## CCR4-NOT transcription complex subunit 10 (TCDM_03446), Trypanosoma cruzi

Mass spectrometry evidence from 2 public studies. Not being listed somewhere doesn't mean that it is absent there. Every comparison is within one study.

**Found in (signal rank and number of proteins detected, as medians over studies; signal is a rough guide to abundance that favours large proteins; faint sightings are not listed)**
  cultured cells (Trypanosoma cruzi with Rattus norvegicus) [no. 600 of 3100 (1 study)]
  cultured cells [no. 730 of 3400 (2 studies, 550 to 910)]

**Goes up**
  amastigotes vs epimastigotes [Trypanosoma cruzi Sylvio X10 amastigotes purified from infected H9-C2 cardiomyocyte cultures vs Trypanosoma cruzi Sylvio X10 epimastigotes from axenic culture]: 1.7x (n=4)
  cell-derived trypomastigotes vs epimastigotes [Trypanosoma cruzi Sylvio X10 cell culture-derived trypomastigotes from infected H9-C2 cardiomyocyte cultures vs Trypanosoma cruzi Sylvio X10 epimastigotes from axenic culture]: 1.3x (n=4)